**Mus musculus Slc25a12 (Electrogenic aspartate/glutamate antiporter SLC25A12, mitochondrial) (entries 1 to 250 of 500)**

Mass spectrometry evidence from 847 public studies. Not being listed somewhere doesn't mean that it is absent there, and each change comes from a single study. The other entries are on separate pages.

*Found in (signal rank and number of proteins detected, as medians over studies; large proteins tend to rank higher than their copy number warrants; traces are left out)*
muscle: rank 64 of 3500 (3 studies, 61 to 160)
extensor digitorum longus muscle: rank 74 of 3400 (2 studies, 72 to 77)
triceps brachii muscle: rank 65 of 2000 (1 study)
ventral tegmental area: rank 91 of 3200 (1 study)
mixed forebrain culture: rank 94 of 3300 (1 study)
thalamus: rank 120 of 5200 (2 studies, 100 to 130)
left atrium: rank 130 of 5300 (2 studies, 120 to 150)
prefrontal cortex: rank 140 of 5600 (4 studies, 52 to 220)
cerebral cortex: rank 130 of 4400 (16 studies, middle half 110 to 250)
diaphragm: rank 160 of 6100 (1 study)
right atrium: rank 150 of 5500 (2 studies, 110 to 180)
right ventricle: rank 150 of 4800 (4 studies, 130 to 220)
medial prefrontal cortex: rank 110 of 2400 (1 study)
skeletal muscle fibers: rank 87 of 1500 (3 studies, 66 to 140)
hypothalamus: rank 140 of 3600 (8 studies, middle half 90 to 260)
hippocampus: rank 150 of 4100 (48 studies, middle half 120 to 190)
medial forebrain bundle: rank 91 of 1500 (1 study)
skeletal muscle: rank 140 of 3200 (17 studies, middle half 94 to 160)
intestinal smooth muscle: rank 75 of 960 (1 study)
ventral mesencephalon: rank 93 of 1500 (1 study)
striatum: rank 170 of 4700 (11 studies, middle half 130 to 320)
caudate putamen: rank 94 of 1500 (1 study)
left ventricle: rank 170 of 4700 (6 studies, 120 to 250)
cortex: rank 130 of 2500 (5 studies, 120 to 390)
brain: rank 170 of 4300 (43 studies, middle half 120 to 260)
activated CD4+ T cells: rank 180 of 4600 (2 studies, 180 to 190)
gastric epithelial cells: rank 180 of 4400 (1 study)
cortical cultures: rank 180 of 4200 (1 study)
hippocampal graft (Homo sapiens with Mus musculus): rank 250 of 7600 (1 study)
hippocampal neurons: rank 240 of 7300 (2 studies, 130 to 360)
heart: rank 170 of 3400 (38 studies, middle half 140 to 230)
quadriceps muscle: rank 160 of 3100 (3 studies, 110 to 470)
cortical cultures (Mus musculus with Human alphaherpesvirus 1): rank 180 of 4100 (1 study)
heart infarct border zone: rank 160 of 2900 (1 study)
olfactory bulb: rank 180 of 3600 (3 studies, 97 to 300)
frontal cortex: rank 190 of 4200 (3 studies, 110 to 270)
flexor digitorum brevis muscle: rank 120 of 1700 (1 study)
heart left ventricle: rank 150 of 2500 (8 studies, middle half 140 to 170)
soleus muscle: rank 160 of 2700 (9 studies, middle half 120 to 190)
tibialis anterior muscle: rank 140 of 1900 (4 studies, 84 to 170)
corpus callosum: rank 230 of 5100 (2 studies, 93 to 370)
cultured hippocampal neurons: rank 220 of 4400 (1 study)
hippocampal slice culture: rank 140 of 1800 (1 study)
cardiomyocytes: rank 140 of 1600 (4 studies, 100 to 210)
cortico-hippocampal neurons: rank 210 of 3800 (1 study)
Y1 cells: rank 210 of 3400 (1 study)
hippocampal CA pyramidal cell layer: rank 220 of 3800 (1 study)
KP-1 cells: rank 220 of 3600 (1 study)
gastrocnemius muscle: rank 160 of 1800 (7 studies, 69 to 240)
nucleus accumbens: rank 150 of 1700 (4 studies, 120 to 1300)
circle of Willis: rank 240 of 4000 (1 study)
dendritic cells: rank 92 of 560 (1 study)
muscle-tendon junction: rank 240 of 3400 (1 study)
pancreatic islets: rank 300 of 5500 (7 studies, 55 to 470)
primary neurons: rank 290 of 5000 (2 studies, 200 to 380)
Purkinje cells: rank 210 of 2600 (1 study)
cerebellum: rank 240 of 3500 (12 studies, middle half 160 to 340)
naive CD4+ T cells: rank 240 of 3500 (4 studies, 76 to 280)
dentate gyrus: rank 260 of 3800 (2 studies, 67 to 440)
retina: rank 230 of 3000 (16 studies, middle half 110 to 280)
rectus femoris muscle: rank 220 of 2700 (1 study)
dorsal root ganglion: rank 390 of 7900 (3 studies, 190 to 480)
submandibular gland: rank 290 of 3900 (1 study)
motor cortex: rank 220 of 2100 (1 study)
T cells: rank 360 of 5100 (4 studies, 300 to 1700)
forebrain: rank 350 of 4700 (2 studies, 260 to 430)
brain endothelial cells: rank 280 of 3100 (7 studies, 160 to 600)
glomeruli: rank 500 of 9700 (1 study)
liver endothelial cells: rank 330 of 4100 (1 study)
neural retina: rank 410 of 6200 (2 studies, 150 to 670)
CD4+ T cells: rank 410 of 6100 (9 studies, middle half 310 to 630)
spinal cord: rank 300 of 3300 (6 studies, 72 to 2100)
dentate gyrus granule cell layer: rank 320 of 3700 (1 study)
forebrain excitatory neurons: rank 360 of 4700 (1 study)
B cells: rank 410 of 6000 (3 studies, 260 to 1200)
spleen B cells: rank 410 of 5900 (2 studies, 370 to 450)
cortical neurons: rank 390 of 5100 (8 studies, middle half 290 to 580)
splenic CD4+ T cells: rank 220 of 1700 (1 study)
spinal cord neural stem cells: rank 410 of 5400 (1 study)
MIN6 cells: rank 430 of 5600 (2 studies, 430 to 440)
kidney tubules: rank 450 of 6100 (2 studies, 440 to 460)
cerebral microvessels: rank 280 of 2300 (1 study)
suprachiasmatic nucleus: rank 230 of 1500 (1 study)
back skin dermis: rank 260 of 1900 (1 study)
activated B cells: rank 530 of 7800 (2 studies, 330 to 720)
stomach: rank 540 of 7700 (3 studies, 490 to 1200)
dorsal root ganglion macrophages: rank 270 of 1900 (1 study)
kidney: rank 440 of 4800 (28 studies, middle half 330 to 570)
NSC-34 cells: rank 510 of 6300 (1 study)
lymph node fibroblastic reticular cells: rank 340 of 2800 (1 study)
colon epithelium (Mus musculus with Citrobacter rodentium): rank 520 of 6300 (1 study)
naive CD8+ T cells: rank 460 of 4700 (2 studies, 410 to 500)
inhibitory forebrain neurons: rank 410 of 3800 (1 study)
mesangial cells: rank 400 of 3500 (1 study)
lymph node T cells: rank 560 of 7000 (1 study)
colon (Mus musculus with Citrobacter rodentium): rank 490 of 4700 (1 study)
intestinal crypt (Paneth cell-enriched): rank 220 of 1000 (1 study)
kidney glomerulus: rank 680 of 8800 (1 study)
lung fibroblasts: rank 620 of 7100 (1 study)
KPK cells: rank 440 of 3700 (1 study)
marginal zone B cells: rank 520 of 4900 (1 study)
splenic marginal zone B cells: rank 520 of 4900 (1 study)
bEnd.3 cells: rank 550 of 5300 (2 studies, 450 to 650)
glomerular endothelial cells: rank 480 of 4000 (1 study)
thoracic aorta: rank 670 of 7900 (1 study)
peritoneal mast cells: rank 520 of 4700 (1 study)
brainstem: rank 440 of 3300 (1 study)
lacrimal gland: rank 290 of 1500 (1 study)
liver sinusoidal endothelial cells: rank 620 of 6500 (1 study)
fibroblasts: rank 620 of 6400 (2 studies, 480 to 760)
spinal cord stem cell cultures: rank 560 of 4900 (1 study)
blood myeloid cells: rank 630 of 6000 (1 study)
spinal cord macrophages: rank 760 of 8400 (1 study)
cardiac outflow tract: rank 670 of 6200 (1 study)
Th2 cells: rank 720 of 7200 (2 studies, 400 to 1000)
kidney cortex: rank 350 of 1700 (1 study)
Neuro-2a cells: rank 620 of 5200 (4 studies, 600 to 740)
N9 microglia: rank 680 of 6300 (1 study)
natural killer cells: rank 600 of 4600 (2 studies, 470 to 730)
cone photoreceptors: rank 300 of 1100 (1 study)
T-cell blasts: rank 580 of 4100 (1 study)
ear dermis: rank 410 of 2000 (1 study)
LLC cells: rank 700 of 5500 (1 study)
distal colon: rank 740 of 6000 (1 study)
Ba/F3 cells: rank 680 of 4900 (3 studies, 650 to 710)
lung tumor: rank 690 of 5000 (2 studies, 610 to 770)
podocytes: rank 720 of 5500 (2 studies, 640 to 810)
Pfa1 cells: rank 620 of 4100 (1 study)
cortical astrocytes: rank 790 of 6500 (1 study)
astrocytes: rank 830 of 6800 (2 studies, 790 to 860)
preosteoclasts: rank 750 of 5600 (1 study)
sciatic nerve: rank 810 of 6400 (5 studies, 300 to 1100)
back skin: rank 610 of 3600 (1 study)
large intestine: rank 870 of 7300 (1 study)
alveolar macrophages: rank 660 of 4000 (1 study)
sublingual gland: rank 650 of 3900 (1 study)
skeletal muscle endothelial cells: rank 300 of 810 (1 study)
heart endothelial cells: rank 300 of 820 (1 study)
hematopoietic stem cells: rank 760 of 5100 (2 studies, 520 to 990)
microglia: rank 800 of 5600 (10 studies, middle half 720 to 1000)
bone marrow: rank 720 of 4400 (4 studies, 240 to 1200)
pulmonary artery smooth muscle cells: rank 510 of 2200 (1 study)
NCU10K cells: rank 650 of 3600 (1 study)
spleen T cells: rank 630 of 3300 (1 study)
forepaw: rank 650 of 3500 (1 study)
reprogrammed hepatocytes: rank 680 of 3800 (1 study)
peritoneal exudate cells: rank 760 of 4700 (1 study)
Th17 cells: rank 760 of 4600 (2 studies, 610 to 900)
spleen: rank 920 of 6600 (11 studies, middle half 520 to 1200)
C2C12 cells: rank 880 of 6100 (2 studies, 670 to 1100)
bone marrow-derived dendritic cells (Mus musculus with Murine coronavirus): rank 570 of 2600 (1 study)
ovary: rank 940 of 6900 (2 studies, 920 to 960)
LM3 cells: rank 860 of 5800 (1 study)
intestinal villus: rank 370 of 1000 (1 study)
cytotoxic T cells: rank 950 of 6600 (5 studies, 570 to 1100)
B16-F10 cells: rank 1000 of 7400 (1 study)
RAW264.7 cells (Mus musculus with Streptococcus suis): rank 620 of 2800 (1 study)
activated splenocytes: rank 840 of 5000 (1 study)
pancreas: rank 820 of 4800 (4 studies, 260 to 1100)
B16 cells: rank 900 of 5600 (1 study)
CD8+ T cells: rank 980 of 6500 (15 studies, middle half 480 to 1300)
hepatoma cells: rank 1100 of 8600 (1 study)
γδT17 cells: rank 960 of 6100 (1 study)
Hoxb8-derived macrophages: rank 880 of 5100 (2 studies, 610 to 1200)
pancreatic cancer organoids: rank 890 of 5100 (1 study)
lung neutrophils: rank 800 of 4000 (2 studies, 700 to 890)
middle cerebral artery: rank 420 of 1100 (1 study)
PMJ2-R cells: rank 240 of 370 (1 study)
thymus: rank 1100 of 7800 (3 studies, 600 to 1200)
hepatocytes: rank 740 of 3300 (5 studies, 210 to 1300)
bone marrow-derived macrophages: rank 780 of 3600 (13 studies, middle half 720 to 1100)
colon epithelial cells: rank 900 of 4700 (5 studies, 660 to 1700)
GT1-7 cells: rank 800 of 3700 (1 study)
kidney (Mus musculus with Mouse kidney parvovirus): rank 600 of 2100 (1 study)
cecum: rank 860 of 4200 (1 study)
intestinal crypts: rank 820 of 3800 (2 studies, 360 to 1300)
IMG microglial cells: rank 1200 of 7700 (2 studies)
lung endothelial cells: rank 400 of 900 (1 study)
proximal colon: rank 1100 of 5900 (1 study)
liver-recruited macrophages: rank 940 of 4600 (1 study)
hepatocellular carcinoma tumor: rank 460 of 1100 (1 study)
cancer-associated fibroblasts: rank 1000 of 5500 (1 study)
splenic red pulp macrophages: rank 1100 of 6400 (1 study)
bone marrow neutrophils: rank 900 of 4000 (3 studies, 880 to 1200)
neural stem cells: rank 900 of 4000 (3 studies, 270 to 1600)
C2C12 myotubes: rank 870 of 3700 (4 studies, 420 to 1500)
embryonic cerebral cortex: rank 1100 of 6200 (2 studies, 970 to 1300)
lung: rank 1100 of 5700 (19 studies, middle half 880 to 1500)
trachea: rank 520 of 1300 (1 study)
bone marrow-derived dendritic cells: rank 780 of 2900 (2 studies, 590 to 970)
cornea: rank 490 of 1100 (1 study)
aortic root: rank 730 of 2400 (1 study)
monocytic MDSCs: rank 640 of 1900 (1 study)
MutuDC cells: rank 1200 of 6400 (1 study)
RAW264.7 cells: rank 1000 of 4900 (5 studies, 760 to 1500)
gonadal white adipocytes: rank 1300 of 7600 (1 study)
Pfa1 embryonic fibroblasts: rank 660 of 1900 (1 study)
alveolar type 2 cells: rank 920 of 3700 (1 study)
AML cells: rank 1100 of 5600 (1 study)
peritoneal macrophages: rank 1300 of 6800 (1 study)
pericytes: rank 1100 of 5000 (1 study)
colon: rank 900 of 3400 (11 studies, middle half 710 to 1300)
small mesenteric artery: rank 510 of 1100 (1 study)
tendon: rank 840 of 3000 (2 studies, 300 to 1400)
aorta: rank 930 of 3600 (5 studies, 470 to 1300)
immortalized macrophages: rank 910 of 3400 (2 studies, 780 to 1000)
lineage-negative bone marrow cells: rank 1000 of 4000 (1 study)
ML-1 cells: rank 1300 of 7000 (1 study)
embryonic fibroblasts: rank 1100 of 5000 (25 studies, middle half 910 to 1400)
primary myoblasts: rank 1100 of 5000 (2 studies, 780 to 1500)
granulosa cells: rank 900 of 3200 (1 study)
tenocytes: rank 1300 of 6200 (1 study)
glomerulus: rank 1000 of 4200 (5 studies, 290 to 1700)
ileum: rank 1000 of 3800 (2 studies, 960 to 1100)
macrophages: rank 1200 of 5500 (2 studies, 970 to 1400)
blood basophils: rank 1000 of 3700 (1 study)
NIH-3T3 cells: rank 1100 of 4600 (8 studies, middle half 950 to 1300)
pelvis: rank 1300 of 6100 (1 study)
calvarial osteoblasts: rank 1200 of 4800 (1 study)
leukemia stem cells: rank 1300 of 6100 (2 studies, 700 to 1900)
reticulocytes: rank 750 of 2000 (1 study)
osteoclasts: rank 980 of 3400 (1 study)
jejunum: rank 1200 of 5400 (3 studies, 910 to 1300)
muscle satellite cells: rank 880 of 2700 (1 study)
embryo head: rank 1500 of 7400 (1 study)
intestinal epithelial cells: rank 1500 of 7300 (1 study)
rod photoreceptors: rank 560 of 1100 (1 study)
BV-2 cells: rank 1300 of 6100 (4 studies, 950 to 2100)
induced regulatory T cells: rank 1100 of 3800 (1 study)
cultured microglia: rank 1400 of 7000 (1 study)
hematopoietic progenitor cells: rank 1400 of 6600 (1 study)
neuroblastoma tumor: rank 1600 of 8200 (2 studies, 870 to 2300)
CLU177 cells: rank 1100 of 4100 (1 study)
muscle stem cells: rank 1400 of 5900 (2 studies, 660 to 2100)
skin fibroblasts: rank 1300 of 5400 (1 study)
TtT/GF cells: rank 800 of 2000 (1 study)
3T3-L1 adipocytes: rank 980 of 3000 (1 study)
liver: rank 1200 of 4800 (79 studies, middle half 860 to 1600)
activated T cells: rank 870 of 2300 (1 study)
MEF cells: rank 1300 of 5100 (1 study)
forearm bone: rank 1500 of 6400 (1 study)
bone marrow pro/pre-B cells: rank 1200 of 4200 (1 study)
CT26 cells: rank 850 of 2100 (1 study)
iKras PDAC cells: rank 1300 of 5100 (1 study)
Paneth cells: rank 1300 of 4600 (1 study)
superior mesenteric artery: rank 960 of 2400 (1 study)
Hoxb8-derived neutrophils: rank 1200 of 3900 (1 study)
bone marrow monocytes: rank 1300 of 4100 (1 study)
MH22a cells: rank 1600 of 6300 (1 study)
prostate: rank 1100 of 3100 (2 studies)